## Chlamydomonas reinhardtii CHLRE_09g410200v5 (//unknown protein//)

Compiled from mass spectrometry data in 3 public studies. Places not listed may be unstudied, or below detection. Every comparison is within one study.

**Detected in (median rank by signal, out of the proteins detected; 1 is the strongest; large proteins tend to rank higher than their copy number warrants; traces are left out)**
* cultured cells: no. 4900 of 9200 (2 studies, 4400 to 5300)

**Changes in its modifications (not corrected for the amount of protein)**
* S172 phosphorylation (CHLRE_09g410200v5): high light for 24 h vs normal light — Chlamydomonas reinhardtii cells grown photoautotrophically in TP medium (strains CC-124, CC-125 and CC-4375 IFT46::YFP) — 4-fold higher (n=12)
* S759 phosphorylation (CHLRE_09g410200v5): high light for 24 h vs normal light — Chlamydomonas reinhardtii cells grown photoautotrophically in TP medium (strains CC-124, CC-125 and CC-4375 IFT46::YFP) — 3.4-fold higher (n=12)